Eukaryotic translation initiation factor 3 subunit D (eIF3-S7) in Aedes aegypti

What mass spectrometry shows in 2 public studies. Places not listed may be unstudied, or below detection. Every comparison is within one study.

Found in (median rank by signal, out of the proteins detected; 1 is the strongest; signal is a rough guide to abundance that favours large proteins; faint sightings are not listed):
• midgut: no. 490 of 2900 (1 study)
• embryo (Aedes aegypti with Wolbachia pipientis): no. 560 of 1000 (1 study)
• testis (Aedes aegypti with Wolbachia pipientis): no. 1400 of 2400 (1 study)